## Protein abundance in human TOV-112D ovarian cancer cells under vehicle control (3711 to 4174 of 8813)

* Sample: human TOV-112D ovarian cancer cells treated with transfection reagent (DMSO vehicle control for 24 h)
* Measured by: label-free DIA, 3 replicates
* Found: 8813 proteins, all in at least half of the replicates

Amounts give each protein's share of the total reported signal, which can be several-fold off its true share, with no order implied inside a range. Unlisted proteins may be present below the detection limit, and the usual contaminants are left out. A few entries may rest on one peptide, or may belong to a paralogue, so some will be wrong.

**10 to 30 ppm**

| Gene | Name |
| --- | --- |
| AAMP | Angio-associated migratory cell protein |
| AARSD1 | Alanyl-tRNA editing protein Aarsd1 |
| ABCC1 | Multidrug resistance-associated protein 1 |
| ABCC4 | ATP-binding cassette sub-family C member 4 |
| ABI2 | Abl interactor 2 |
| ACAD11 | Acyl-CoA dehydrogenase family member 11 |
| ACY1 | Aminoacylase-1 |
| ADA | Adenosine deaminase |
| ADO | 2-aminoethanethiol dioxygenase |
| AEBP2 | Zinc finger protein AEBP2 |
| AFDN | Afadin |
| AGL | Glycogen debranching enzyme |
| AGPAT1 | 1-acyl-sn-glycerol-3-phosphate acyltransferase alpha |
| AIFM2 | Ferroptosis suppressor protein 1 |
| AIG1 | Androgen-induced gene 1 protein |
| AJUBA | LIM domain-containing protein ajuba |
| AK6 | Adenylate kinase isoenzyme 6 |
| AKAP1 | A-kinase anchor protein 1, mitochondrial |
| AKAP8 | A-kinase anchor protein 8 |
| AKT1 | RAC-alpha serine/threonine-protein kinase |
| AKTIP | AKT-interacting protein |
| ALDH5A1 | Succinate-semialdehyde dehydrogenase, mitochondrial |
| ALG3 | Dol-P-Man:Man(5)GlcNAc(2)-PP-Dol alpha-1,3-mannosyltransferase |
| ALKBH2 | DNA oxidative demethylase ALKBH2 |
| ANKHD1 | Ankyrin repeat and KH domain-containing protein 1 |
| ANXA13 | Annexin A13 |
| APLP2 | Amyloid beta precursor like protein 2 |
| APOO | MICOS complex subunit MIC26 |
| ARFGEF1 | Brefeldin A-inhibited guanine nucleotide-exchange protein 1 |
| ARFGEF2 | Brefeldin A-inhibited guanine nucleotide-exchange protein 2 |
| ARHGEF40 | Rho guanine nucleotide exchange factor 40 |
| ARHGEF7 | Rho guanine nucleotide exchange factor 7 |
| ARMC10 | Armadillo repeat-containing protein 10 |
| ARMC8 | Armadillo repeat-containing protein 8 |
| ARPC1A | Actin-related protein 2/3 complex subunit 1A |
| ARSB | Arylsulfatase B |
| ASF1A | Histone chaperone ASF1A |
| ASPSCR1 | Tether containing UBX domain for GLUT4 |
| ATAD5 | ATPase family AAA domain-containing protein 5 |
| ATP6V0A2 | V-type proton ATPase 116 kDa subunit a 2 |
| AURKAIP1 | Small ribosomal subunit protein mS38 |
| AVL9 | Late secretory pathway protein AVL9 homolog |
| AXIN2 | Axin-2 |
| B3GAT3 | Galactosylgalactosylxylosylprotein 3-beta-glucuronosyltransferase 3 |
| BAD | Bcl2-associated agonist of cell death |
| BASP1 | Brain acid soluble protein 1 |
| BCL7A | B-cell CLL/lymphoma 7 protein family member A |
| BMPR2 | Bone morphogenetic protein receptor type-2 |
| BRAP | BRCA1-associated protein |
| BRCC3 | Lys-63-specific deubiquitinase BRCC36 |
| BRD2 | Bromodomain-containing protein 2 |
| C15orf40 | UPF0235 protein C15orf40 |
| C19orf25 | UPF0449 protein C19orf25 |
| C5orf22 | UPF0489 protein C5orf22 |
| C6orf47 | Uncharacterized protein C6orf47 |
| CANT1 | Soluble calcium-activated nucleotidase 1 |
| CAP2 | Adenylyl cyclase-associated protein 2 |
| CASZ1 | Zinc finger protein castor homolog 1 |
| CBLB | E3 ubiquitin-protein ligase CBL-B |
| CBX8 | Chromobox protein homolog 8 |
| CCNT1 | Cyclin-T1 |
| CD2AP | CD2-associated protein |
| CD58 | Lymphocyte function-associated antigen 3 |
| CD70 | CD70 antigen |
| CDC42EP1 | Cdc42 effector protein 1 |
| CDCA5 | Sororin |
| CDKAL1 | Threonylcarbamoyladenosine tRNA methylthiotransferase |
| CENPE | Centromere-associated protein E |
| CENPN | Centromere protein N |
| CEP290 | Centrosomal protein of 290 kDa |
| CEP55 | Centrosomal protein of 55 kDa |
| CEP97 | Centrosomal protein of 97 kDa |
| CETN2 | Centrin-2 |
| CFAP298 | Cilia- and flagella-associated protein 298 |
| CHAF1A | Chromatin assembly factor 1 subunit A |
| CHD1 | Chromodomain-helicase-DNA-binding protein 1 |
| CIZ1 | Cip1-interacting zinc finger protein |
| CLASP2 | CLIP-associating protein 2 |
| CLK2 | Dual specificity protein kinase CLK2 |
| CLN5 | Bis(monoacylglycero)phosphate synthase CLN5 |
| CLSTN1 | Calsyntenin-1 |
| CMAS | N-acylneuraminate cytidylyltransferase |
| CNNM3 | Metal transporter CNNM3 |
| CNOT10 | CCR4-NOT transcription complex subunit 10 |
| COG7 | Conserved oligomeric Golgi complex subunit 7 |
| COG8 | Conserved oligomeric Golgi complex subunit 8 |
| COL11A1 | Collagen alpha-1(XI) chain |
| COMMD3 | COMM domain-containing protein 3 |
| CPPED1 | Serine/threonine-protein phosphatase CPPED1 |
| CREG1 | Protein CREG1 |
| CRTC1 | CREB-regulated transcription coactivator 1 |
| CSNK1E | Casein kinase I isoform epsilon |
| CST3 | Cystatin-C |
| CTDNEP1 | CTD nuclear envelope phosphatase 1 |
| CTNNA2 | Catenin alpha-2 |
| CWC15 | Spliceosome-associated protein CWC15 homolog |
| CWC27 | Spliceosome-associated protein CWC27 homolog |
| CYB5R1 | NADH-cytochrome b5 reductase 1 |
| DCAF8 | DDB1- and CUL4-associated factor 8 |
| DCP1A | mRNA-decapping enzyme 1A |
| DCTPP1 | dCTP pyrophosphatase 1 |
| DDX28 | Probable ATP-dependent RNA helicase DDX28 |
| DDX60L | Probable ATP-dependent RNA helicase DDX60-like |
| DEGS1 | Sphingolipid delta(4)-desaturase DES1 |
| DENND10 | DENN domain-containing protein 10 |
| DIAPH2 | Protein diaphanous homolog 2 |
| DIS3L2 | DIS3-like exonuclease 2 |
| DMAP1 | DNA methyltransferase 1-associated protein 1 |
| DNAAF10 | Dynein axonemal assembly factor 10 |
| DNM3 | Dynamin-3 |
| DOCK1 | Dedicator of cytokinesis protein 1 |
| DPM3 | Dolichol-phosphate mannosyltransferase subunit 3 |
| DST | Dystonin |
| DTL | Denticleless protein homolog |
| DUSP12 | Dual specificity protein phosphatase 12 |
| EARS2 | Nondiscriminating glutamyl-tRNA synthetase EARS2, mitochondrial |
| ECM1 | Extracellular matrix protein 1 |
| EFL1 | Elongation factor-like GTPase 1 |
| EGLN1 | Egl nine homolog 1 |
| EHD3 | EH domain-containing protein 3 |
| EHHADH | Peroxisomal bifunctional enzyme |
| EHMT2 | Histone-lysine N-methyltransferase EHMT2 |
| EIF1AD | Probable RNA-binding protein EIF1AD |
| ELOVL4 | Very long chain fatty acid elongase 4 |
| EPDR1 | Mammalian ependymin-related protein 1 |
| EPHA3 | Ephrin type-A receptor 3 |
| EPN1 | Epsin-1 |
| EPS15 | Epidermal growth factor receptor substrate 15 |
| ERGIC1 | Endoplasmic reticulum-Golgi intermediate compartment protein 1 |
| ERI1 | 3'-5' exoribonuclease 1 |
| ESS2 | Splicing factor ESS-2 homolog |
| EXOC5 | Exocyst complex component 5 |
| EXOC8 | Exocyst complex component 8 |
| EXOG | Nuclease EXOG, mitochondrial |
| FAM114A2 | Protein FAM114A2 |
| FAM120C | Constitutive coactivator of PPAR-gamma-like protein 2 |
| FAM177A1 | Protein FAM177A1 |
| FAT1 | Protocadherin Fat 1 |
| FBXL20 | F-box/LRR-repeat protein 20 |
| FBXO2 | F-box only protein 2 |
| FBXO4 | F-box only protein 4 |
| FGD6 | FYVE, RhoGEF and PH domain-containing protein 6 |
| FHOD1 | FH1/FH2 domain-containing protein 1 |
| FKBP7 | Peptidyl-prolyl cis-trans isomerase FKBP7 |
| FLAD1 | FAD synthase |
| FNDC3B | Fibronectin type III domain-containing protein 3B |
| FOCAD | Focadhesin |
| FSD1 | Fibronectin type III and SPRY domain-containing protein 1 |
| FTL | Ferritin light chain |
| GAK | Cyclin-G-associated kinase |
| GALNT1 | Polypeptide N-acetylgalactosaminyltransferase 1 |
| GALNT7 | N-acetylgalactosaminyltransferase 7 |
| GATC | Glutamyl-tRNA(Gln) amidotransferase subunit C, mitochondrial |
| GBF1 | Golgi-specific brefeldin A-resistance guanine nucleotide exchange factor 1 |
| GCDH | Glutaryl-CoA dehydrogenase, mitochondrial |
| GCFC2 | Intron Large complex component GCFC2 |
| GFUS | GDP-L-fucose synthase |
| GGA2 | ADP-ribosylation factor-binding protein GGA2 |
| GIT2 | ARF GTPase-activating protein GIT2 |
| GNG5B/GNG5 | Guanine nucleotide-binding protein G(I)/G(S)/G(O) subunit gamma-5B |
| GOLGA4 | Golgin subfamily A member 4 |
| GPATCH8 | G patch domain-containing protein 8 |
| GPD1L | Glycerol-3-phosphate dehydrogenase 1-like protein |
| GPX4 | Phospholipid hydroperoxide glutathione peroxidase GPX4 |
| GRPEL2 | GrpE protein homolog 2, mitochondrial |
| GTF2B | Transcription initiation factor IIB |
| GTF2H4 | General transcription factor IIH subunit 4 |
| GUK1 | Guanylate kinase |
| GYS2 | Glycogen [starch] synthase, liver |
| HAGH | Hydroxyacylglutathione hydrolase, mitochondrial |
| HERC5 | E3 ISG15--protein ligase HERC5 |
| HIKESHI | Protein Hikeshi |
| HIP1R | Huntingtin-interacting protein 1-related protein |
| HLA-C | HLA class I histocompatibility antigen, C alpha chain |
| HMGCL | Hydroxymethylglutaryl-CoA lyase, mitochondrial |
| HSP90AA2P | Heat shock protein HSP 90-alpha A2 |
| IBA57 | Iron-sulfur cluster assembly factor IBA57, mitochondrial |
| IFRD2 | Interferon-related developmental regulator 2 |
| IMPDH1 | Inosine-5'-monophosphate dehydrogenase 1 |
| INTS1 | Integrator complex subunit 1 |
| INTS5 | Integrator complex subunit 5 |
| INTS7 | Integrator complex subunit 7 |
| IPO8 | Importin-8 |
| IREB2 | Iron-responsive element-binding protein 2 |
| KDM2A | Lysine-specific demethylase 2A |
| KDSR | 3-ketodihydrosphingosine reductase |
| KIF20A | Kinesin-like protein KIF20A |
| LAMA5 | Laminin subunit alpha-5 |
| LGALSL | Galectin-related protein |
| LGMN | Legumain |
| LLGL1 | Lethal(2) giant larvae protein homolog 1 |
| LMBR1 | Limb region 1 protein homolog |
| LMF2 | Lipase maturation factor 2 |
| LPGAT1 | Acyl-CoA:lysophosphatidylglycerol acyltransferase 1 |
| LPP | Lipoma-preferred partner |
| LRRFIP2 | Leucine-rich repeat flightless-interacting protein 2 |
| LYSMD1 | LysM and putative peptidoglycan-binding domain-containing protein 1 |
| MACROD1 | ADP-ribose glycohydrolase MACROD1 |
| MAD2L1BP | MAD2L1-binding protein |
| MAEA | E3 ubiquitin-protein transferase MAEA |
| MAN2B1 | Lysosomal alpha-mannosidase |
| MANBA | Beta-mannosidase |
| MAP2K1 | Dual specificity mitogen-activated protein kinase kinase 1 |
| MAP2K4 | Dual specificity mitogen-activated protein kinase kinase 4 |
| MAP4K4 | Mitogen-activated protein kinase kinase kinase kinase 4 |
| MAP4K5 | Mitogen-activated protein kinase kinase kinase kinase 5 |
| MAPKAPK2 | MAP kinase-activated protein kinase 2 |
| MBOAT2 | Membrane-bound glycerophospholipid O-acyltransferase 2 |
| MECP2 | Methyl-CpG-binding protein 2 |
| MED1 | Mediator of RNA polymerase II transcription subunit 1 |
| MED18 | Mediator of RNA polymerase II transcription subunit 18 |
| MED21 | Mediator of RNA polymerase II transcription subunit 21 |
| MED24 | Mediator of RNA polymerase II transcription subunit 24 |
| MED27 | Mediator of RNA polymerase II transcription subunit 27 |
| MED6 | Mediator of RNA polymerase II transcription subunit 6 |
| METTL1 | tRNA (guanine-N(7)-)-methyltransferase |
| METTL16 | RNA N(6)-adenosine-methyltransferase METTL16 |
| MFSD5 | Molybdate-anion transporter |
| MGME1 | Mitochondrial genome maintenance exonuclease 1 |
| MID1 | E3 ubiquitin-protein ligase Midline-1 |
| MIS18A | Protein Mis18-alpha |
| MLH1 | DNA mismatch repair protein Mlh1 |
| MLLT1 | Protein ENL |
| MMP15 | Matrix metalloproteinase-15 |
| MORC2 | ATPase MORC2 |
| MOSPD2 | Motile sperm domain-containing protein 2 |
| MPDZ | Multiple PDZ domain protein |
| MRM3 | rRNA methyltransferase 3, mitochondrial |
| MRPL28 | Large ribosomal subunit protein bL28m |
| MRPL30 | Large ribosomal subunit protein uL30m |
| MRPL35 | Large ribosomal subunit protein bL35m |
| MRPS30 | Large ribosomal subunit protein mL65 |
| MRRF | Ribosome-recycling factor, mitochondrial |
| MSH3 | DNA mismatch repair protein Msh3 |
| MSMO1 | Methylsterol monooxygenase 1 |
| MT-ND4 | NADH-ubiquinone oxidoreductase chain 4 |
| MTERF3 | Transcription termination factor 3, mitochondrial |
| MTF2 | Metal-response element-binding transcription factor 2 |
| MTHFS | 5-formyltetrahydrofolate cyclo-ligase |
| MTMR1 | Phosphatidylinositol-3-phosphate phosphatase MTMR1 |
| MTMR6 | Phosphatidylinositol-3,5-bisphosphate 3-phosphatase MTMR6 |
| MTOR | Serine/threonine-protein kinase mTOR |
| MVB12A | Multivesicular body subunit 12A |
| MVP | Major vault protein |
| NACC1 | Nucleus accumbens-associated protein 1 |
| NAGA | Alpha-N-acetylgalactosaminidase |
| NAT1 | Arylamine N-acetyltransferase 1 |
| NCAPH2 | Condensin-2 complex subunit H2 |
| NCS1 | Neuronal calcium sensor 1 |
| NDC80 | Kinetochore protein NDC80 homolog |
| NDRG1 | Protein NDRG1 |
| NDRG2 | Protein NDRG2 |
| NDUFA6 | NADH dehydrogenase [ubiquinone] 1 alpha subcomplex subunit 6 |
| NDUFS6 | NADH dehydrogenase [ubiquinone] iron-sulfur protein 6, mitochondrial |
| NDUFV3 | NADH dehydrogenase [ubiquinone] flavoprotein 3, mitochondrial |
| NEDD4 | E3 ubiquitin-protein ligase NEDD4 |
| NEDD4L | E3 ubiquitin-protein ligase NEDD4-like |
| NFIB | Nuclear factor 1 B-type |
| NFYB | Nuclear transcription factor Y subunit beta |
| NIBAN1 | Protein Niban 1 |
| NIBAN2 | Protein Niban 2 |
| NIPSNAP3A | Protein NipSnap homolog 3A |
| NOL3 | Nucleolar protein 3 |
| NOM1 | Nucleolar MIF4G domain-containing protein 1 |
| NOP9 | Nucleolar protein 9 |
| NSUN4 | 5-cytosine rRNA methyltransferase NSUN4 |
| NSUN5 | 28S rRNA (cytosine-C(5))-methyltransferase |
| NUDT14 | Uridine diphosphate glucose pyrophosphatase NUDT14 |
| NUDT15 | Nucleotide triphosphate diphosphatase NUDT15 |
| NUSAP1 | Nucleolar and spindle-associated protein 1 |
| OGFOD1 | Prolyl 3-hydroxylase OGFOD1 |
| OPTN | Optineurin |
| OSBPL3 | Oxysterol-binding protein-related protein 3 |
| OSBPL9 | Oxysterol-binding protein-related protein 9 |
| OSTF1 | Osteoclast-stimulating factor 1 |
| P3H4 | Endoplasmic reticulum protein SC65 |
| PACC1 | Proton-activated chloride channel |
| PACSIN3 | Protein kinase C and casein kinase substrate in neurons protein 3 |
| PAK1IP1 | p21-activated protein kinase-interacting protein 1 |
| PALM3 | Paralemmin-3 |
| PALS1 | Protein PALS1 |
| PANX1 | Pannexin-1 |
| PARD3 | Partitioning defective 3 homolog |
| PASK | PAS domain-containing serine/threonine-protein kinase |
| PCBD2 | Pterin-4-alpha-carbinolamine dehydratase 2 |
| PCF11 | Pre-mRNA cleavage complex 2 protein Pcf11 |
| PCIF1 | mRNA (2'-O-methyladenosine-N(6)-)-methyltransferase |
| PDSS2 | All trans-polyprenyl-diphosphate synthase PDSS2 |
| PDZD11 | PDZ domain-containing protein 11 |
| PEAK1 | Inactive tyrosine-protein kinase PEAK1 |
| PECR | Peroxisomal trans-2-enoyl-CoA reductase |
| PEX14 | Peroxisomal membrane protein PEX14 |
| PEX16 | Peroxisomal membrane protein PEX16 |
| PEX5 | Peroxisomal targeting signal 1 receptor |
| PHF3 | PHD finger protein 3 |
| PHIP | PH-interacting protein |
| PHLDB1 | Pleckstrin homology-like domain family B member 1 |
| PI4K2A | Phosphatidylinositol 4-kinase type 2-alpha |
| PIGG | GPI ethanolamine phosphate transferase 2, catalytic subunit |
| PIGN | GPI ethanolamine phosphate transferase 1 |
| PIH1D1 | PIH1 domain-containing protein 1 |
| PIP4K2B | Phosphatidylinositol 5-phosphate 4-kinase type-2 beta |
| PJA2 | E3 ubiquitin-protein ligase Praja-2 |
| PLK1 | Serine/threonine-protein kinase PLK1 |
| PLOD2 | Procollagen-lysine,2-oxoglutarate 5-dioxygenase 2 |
| PNKP | Bifunctional polynucleotide phosphatase/kinase |
| PODXL | Podocalyxin |
| POFUT2 | GDP-fucose protein O-fucosyltransferase 2 |
| POLE2 | DNA polymerase epsilon subunit 2 |
| POLR3D | DNA-directed RNA polymerase III subunit RPC4 |
| POLR3F | DNA-directed RNA polymerase III subunit RPC6 |
| POMGNT2 | Protein O-linked-mannose beta-1,4-N-acetylglucosaminyltransferase 2 |
| POMK | Protein O-mannose kinase |
| PPFIA1 | Liprin-alpha-1 |
| PPIP5K2 | Inositol hexakisphosphate and diphosphoinositol-pentakisphosphate kinase 2 |
| PPP1R21 | Protein phosphatase 1 regulatory subunit 21 |
| PPP3R1 | Calcineurin subunit B type 1 |
| PPT2 | Lysosomal thioesterase PPT2 |
| PRPF39 | Pre-mRNA-processing factor 39 |
| PRR3 | Proline-rich protein 3 |
| PRRC2B | Protein PRRC2B |
| PTAR1 | Protein prenyltransferase alpha subunit repeat-containing protein 1 |
| PTBP2 | Polypyrimidine tract-binding protein 2 |
| PTCD1 | Pentatricopeptide repeat-containing protein 1, mitochondrial |
| PTPN9 | Tyrosine-protein phosphatase non-receptor type 9 |
| PUM2 | Pumilio homolog 2 |
| PUSL1 | tRNA pseudouridine synthase-like 1 |
| PXDN | Peroxidasin homolog |
| PYCR3 | Pyrroline-5-carboxylate reductase 3 |
| RAB39A | Ras-related protein Rab-39A |
| RAB3D | Ras-related protein Rab-3D |
| RAB5B | Ras-related protein Rab-5B |
| RAB6C | Ras-related protein Rab-6C |
| RABAC1 | Prenylated Rab acceptor protein 1 |
| RABEP1 | Rab GTPase-binding effector protein 1 |
| RABEPK | Rab9 effector protein with kelch motifs |
| RAD51AP1 | RAD51-associated protein 1 |
| RAP2C | Ras-related protein Rap-2c |
| RARG | Retinoic acid receptor gamma |
| RBCK1 | RanBP-type and C3HC4-type zinc finger-containing protein 1 |
| RBM15 | RNA-binding protein 15 |
| RFLNB | Refilin-B |
| RINT1 | RAD50-interacting protein 1 |
| RMND5A | E3 ubiquitin-protein transferase RMND5A |
| RNF13 | E3 ubiquitin-protein ligase RNF13 |
| ROBO1 | Roundabout homolog 1 |
| ROMO1 | Reactive oxygen species modulator 1 |
| RPP25L | Ribonuclease P protein subunit p25-like protein |
| RPS29 | Small ribosomal subunit protein uS14 |
| RPTOR | Regulatory-associated protein of mTOR |
| RRN3 | RNA polymerase I-specific transcription initiation factor RRN3 |
| RSRC2 | Arginine/serine-rich coiled-coil protein 2 |
| RTL8A | Retrotransposon Gag-like protein 8A |
| RWDD4 | RWD domain-containing protein 4 |
| SAC3D1 | SAC3 domain-containing protein 1 |
| SAMD4B | Protein Smaug homolog 2 |
| SEMA4C | Semaphorin-4C |
| SGPP1 | Sphingosine-1-phosphate phosphatase 1 |
| SGSH | N-sulphoglucosamine sulphohydrolase |
| SHC1 | SHC-transforming protein 1 |
| SIRT1 | NAD-dependent protein deacetylase sirtuin-1 |
| SKA3 | Spindle and kinetochore-associated protein 3 |
| SLC30A1 | Proton-coupled zinc antiporter SLC30A1 |
| SLC38A7 | Sodium-coupled neutral amino acid transporter 7 |
| SMARCD1 | SWI/SNF-related matrix-associated actin-dependent regulator of chromatin subfamily D member 1 |
| SMG9 | Nonsense-mediated mRNA decay factor SMG9 |
| SMYD3 | Histone-lysine N-methyltransferase SMYD3 |
| SMYD5 | Protein-lysine N-trimethyltransferase SMYD5 |
| SOS1 | Son of sevenless homolog 1 |
| SP3 | Transcription factor Sp3 |
| SPAST | Spastin |
| SPATS2 | Spermatogenesis-associated serine-rich protein 2 |
| SPC24 | Kinetochore protein Spc24 |
| SPDL1 | Protein Spindly |
| SPIN4 | Spindlin-4 |
| SRA1 | Steroid receptor RNA activator 1 |
| SRBD1 | S1 RNA-binding domain-containing protein 1 |
| SRFBP1 | Serum response factor-binding protein 1 |
| SRR | Serine racemase |
| SSBP3 | Single-stranded DNA-binding protein 3 |
| STAU2 | Double-stranded RNA-binding protein Staufen homolog 2 |
| STEAP3 | Metalloreductase STEAP3 |
| STK10 | Serine/threonine-protein kinase 10 |
| STRN4 | Striatin-4 |
| STX4 | Syntaxin-4 |
| STX5 | Syntaxin-5 |
| STX8 | Syntaxin-8 |
| SUZ12 | Polycomb protein SUZ12 |
| SYF2 | Pre-mRNA-splicing factor SYF2 |
| SYP | Synaptophysin |
| TAB1 | TGF-beta-activated kinase 1 and MAP3K7-binding protein 1 |
| TACC3 | Transforming acidic coiled-coil-containing protein 3 |
| TASOR | Protein TASOR |
| TBC1D23 | TBC1 domain family member 23 |
| TBK1 | Serine/threonine-protein kinase TBK1 |
| TCAF1 | TRPM8 channel-associated factor 1 |
| TDP1 | Tyrosyl-DNA phosphodiesterase 1 |
| TESC | Calcineurin B homologous protein 3 |
| THUMPD3 | tRNA (guanine(6)-N(2))-methyltransferase THUMP3 |
| TIMM17A | Mitochondrial import inner membrane translocase subunit Tim17-A |
| TMEM106B | Transmembrane protein 106B |
| TMEM132A | Transmembrane protein 132A |
| TMEM165 | Putative divalent cation/proton antiporter TMEM165 |
| TMEM167A | Protein kish-A |
| TMEM181 | Transmembrane protein 181 |
| TMEM184C | Transmembrane protein 184C |
| TMEM35B | Transmembrane protein 35B |
| TMEM65 | Transmembrane protein 65 |
| TMEM9 | Proton-transporting V-type ATPase complex assembly regulator TMEM9 |
| TMEM9B | Transmembrane protein 9B |
| TMUB1 | Transmembrane and ubiquitin-like domain-containing protein 1 |
| TOP3A | DNA topoisomerase 3-alpha |
| TOR1B | Torsin-1B |
| TP53 | Cellular tumor antigen p53 |
| TRIM24 | Transcription intermediary factor 1-alpha |
| TRIOBP | TRIO and F-actin-binding protein |
| TRMT11 | tRNA (guanine(10)-N(2))-methyltransferase TRMT11 |
| TSC22D4 | TSC22 domain family protein 4 |
| TSEN15 | tRNA-splicing endonuclease subunit Sen15 |
| TSPYL1 | Testis-specific Y-encoded-like protein 1 |
| TTC5 | Tetratricopeptide repeat protein 5 |
| TTC9C | Tetratricopeptide repeat protein 9C |
| TUBB2A | Tubulin beta-2A chain |
| UBLCP1 | Ubiquitin-like domain-containing CTD phosphatase 1 |
| UCHL3 | Ubiquitin carboxyl-terminal hydrolase isozyme L3 |
| UNC13B | Protein unc-13 homolog B |
| UQCC3 | Ubiquinol-cytochrome-c reductase complex assembly factor 3 |
| UQCRH | Cytochrome b-c1 complex subunit 6, mitochondrial |
| USP13 | Ubiquitin carboxyl-terminal hydrolase 13 |
| USP16 | Ubiquitin carboxyl-terminal hydrolase 16 |
| USP36 | Ubiquitin carboxyl-terminal hydrolase 36 |
| VEZF1 | Vascular endothelial zinc finger 1 |
| VIPAS39 | Spermatogenesis-defective protein 39 homolog |
| VPS26C | Vacuolar protein sorting-associated protein 26C |
| VPS33A | Vacuolar protein sorting-associated protein 33A |
| VPS33B | Vacuolar protein sorting-associated protein 33B |
| VPS37A | Vacuolar protein sorting-associated protein 37A |
| VPS39 | Vam6/Vps39-like protein |
| WARS2 | Tryptophan--tRNA ligase, mitochondrial |
| WASH3P/WASH2P | Putative WAS protein family homolog 3 |
| WASHC2C | WASH complex subunit 2C |
| WDR11 | WD repeat-containing protein 11 |
| WDR48 | WD repeat-containing protein 48 |
| WDR55 | WD repeat-containing protein 55 |
| WDR62 | WD repeat-containing protein 62 |
| WFS1 | Wolframin |
| WIZ | Protein Wiz |
| WRN | Bifunctional 3'-5' exonuclease/ATP-dependent helicase WRN |
| WTAP | Pre-mRNA-splicing regulator WTAP |
| XIAP | E3 ubiquitin-protein ligase XIAP |
| XRCC3 | DNA repair protein XRCC3 |
| XRN1 | 5'-3' exoribonuclease 1 |
| YIF1A | Protein YIF1A |
| YIPF3 | Protein YIPF3 |
| YIPF6 | Protein YIPF6 |
| YJU2B | Probable splicing factor YJU2B |
| YRDC | Threonylcarbamoyl-AMP synthase |
| ZCCHC9 | Zinc finger CCHC domain-containing protein 9 |
| ZFP91 | E3 ubiquitin-protein ligase ZFP91 |
| ZNF318 | Zinc finger protein 318 |
| ZNF512 | Zinc finger protein 512 |
| ZNF593 | Zinc finger protein 593 |
| ZNF830 | Zinc finger protein 830 |
| ZZEF1 | Zinc finger ZZ-type and EF-hand domain-containing protein 1 |